== At3g52120 – SURP and G-patch domain-containing protein 1-like protein, Arabidopsis thaliana [Q94C11] ==

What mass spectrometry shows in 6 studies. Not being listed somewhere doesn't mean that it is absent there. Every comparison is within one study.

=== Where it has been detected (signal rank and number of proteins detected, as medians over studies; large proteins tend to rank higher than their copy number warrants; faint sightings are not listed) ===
- whole plant: #4300 of 10000 (1 study)

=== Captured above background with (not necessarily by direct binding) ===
- streptavidin pull-downs from biotin-treated 7-day-old Arabidopsis thaliana seedlings | GBPL3-TurboID-3HA pull-down vs wild-type control pull-down | quantified only in GBPL3 bait (n=2)
- streptavidin pull-downs from 10-day-old Arabidopsis thaliana seedlings | ACINUS-TurboID vs TurboID-YFP control | 11× (n=3)
- streptavidin pull-downs from 10-day-old Arabidopsis thaliana seedlings | ACINUSΔRSB-TurboID vs TurboID-YFP control | 5.7× (n=3)
- streptavidin pull-downs from 10-day-old Arabidopsis thaliana seedlings | PININ-TurboID vs TurboID-YFP control | quantified only in PININ-TurboID (n=3)
- streptavidin pull-downs from one-week-old Arabidopsis thaliana seedlings | CRWN3-TurboID pull-down vs wild-type control | quantified only in CRWN3 bait (n=3)
- biotin-labelled streptavidin pull-downs from transgenic Arabidopsis thaliana seedlings expressing nuclear TurboID-YFP | histone H2B-TurboID pull-down vs nuclear TurboID-YFP control | 2.6× (n=3)
- streptavidin pull-downs from biotin-treated Arabidopsis thaliana seedlings expressing TurboID fusions | ACINUS ΔRSB-TurboID pull-down vs YFP-TurboID control | 3.9× (n=3)
- streptavidin pull-downs from biotin-treated Arabidopsis thaliana seedlings expressing TurboID fusions | RSB-TurboID pull-down vs YFP-TurboID control | 9.4× (n=3)